== Cecal contents metabolites of mice mono-colonized with Anaerostipes for nine days ==

Germ-free male Swiss Webster mice were colonized with a single strain of Anaerostipes, a butyrate-producing member of the Lachnospiraceae, and sampled nine days later while on standard chow. Cecal contents were extracted and profiled by reversed-phase LC-MS in negative mode, with compounds assigned by retention time and mass against authentic standards.

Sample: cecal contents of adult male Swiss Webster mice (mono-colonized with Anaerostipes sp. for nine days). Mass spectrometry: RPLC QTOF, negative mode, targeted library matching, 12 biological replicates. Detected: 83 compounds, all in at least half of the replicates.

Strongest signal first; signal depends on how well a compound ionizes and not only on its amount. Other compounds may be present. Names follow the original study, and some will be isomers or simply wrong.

1. Leucine or Norleucine [seen in 7 of 12]
2. Maltotriose or Raffinose
3. Stachyose
4. Gluconic acid
5. Glutamic acid
6. Tryptophan
7. Norvaline [seen in 7 of 12]
8. Phenylalanine
9. Citric acid or Isocitric acid
10. Alanine or Sarcosine [seen in 7 of 12]
11. Proline
12. Glutamine [seen in 7 of 12]
13. Taurocholic acid
14. N-Acetylmethionine
15. Retinoic acid
16. Arabinose [seen in 7 of 12]
17. Aspartic acid
18. Aspartyl-phenylalanine [seen in 7 of 12]
19. Glucuronic acid
20. Lactic acid
21. Tyrosine [seen in 7 of 12]
22. 3-Ureidopropionic acid or Asparagine or Glycyl-glycine
23. Guanosine
24. Inosine
25. 4-Aminobutyric acid
26. Galactaric acid or Saccharic acid
27. 4-Pyridoxic acid
28. Histidine
29. Serine
30. Tauroursodeoxycholic acid
31. Lysine [seen in 7 of 12]
32. Taurochenodeoxycholic acid
33. Aconitic acid
34. Tricarballylic acid [seen in 7 of 12]
35. Taurine
36. Malic acid [seen in 7 of 12]
37. 4-Ethyloctanoic acid
38. Pyruvic acid [seen in 7 of 12]
39. Diacetyl
40. Hydroxyglutaric acid or Citramalic acid [seen in 7 of 12]
41. Methylmaleic acid or Itaconic acid [seen in 7 of 12]
42. Malonic acid
43. Pyroglutamic acid
44. Maleamic acid
45. N-Acetylalanine [seen in 7 of 12]
46. Isethionic acid
47. Methyl beta-galactoside
48. 1,6-Anhydroglucose
49. Ornithine
50. Fumaric acid or Maleic acid [seen in 7 of 12]
51. Homovanillic acid sulfate
52. Ferulic acid
53. Glyceric acid
54. N-Acetylglutamic acid [seen in 7 of 12]
55. 4-Methylvaleric acid
56. Androsterone [seen in 7 of 12]
57. Cystathionine
58. Thymidine [seen in 7 of 12]
59. 2-Oxoadipic acid
60. 4-Hydroxybenzaldehyde [seen in 7 of 12]
61. N-Acetylaspartic acid
62. 3,4-Dihydroxymandelic acid [seen in 7 of 12]
63. Uridine [seen in 7 of 12]
64. 3-Dehydroshikimic acid [seen in 7 of 12]
65. 8-Hydroxyquinoline or Indole-3-carboxaldehyde [seen in 7 of 12]
66. 3-Methylglutaconic acid [seen in 7 of 12]
67. Octanoic acid [seen in 7 of 12]
68. N-Formylmethionine [seen in 7 of 12]
69. Arabitol or Xylitol
70. Glucosamine [seen in 7 of 12]
71. 5-Sulfosalicylic acid
72. Cysteine [seen in 7 of 12]
73. Phytic acid
74. 2-Hydroxybutyric acid or 3-Hydroxybutyric acid or 3-Hydroxyisobutyric acid
75. 6-Phosphogluconic acid [seen in 7 of 12]
76. Homocysteine [seen in 7 of 12]
77. 2-Deoxyglucose [seen in 7 of 12]
78. Adenosine 3',5'-diphosphate [seen in 7 of 12]
79. Gallic acid [seen in 7 of 12]
80. Imidazoleacetic acid [seen in 7 of 12]
81. Cysteic acid [seen in 7 of 12]
82. Methyl indole-3-acetate [seen in 7 of 12]
83. Thymine [seen in 7 of 12]

Dietary plant oligosaccharides, stachyose and a signal for maltotriose or raffinose, are among the strongest signals, along with free amino acids such as leucine, glutamic acid, tryptophan and phenylalanine. These galactosyl and glucosyl oligosaccharides come from the chow and accumulate when few bacteria are present to ferment them.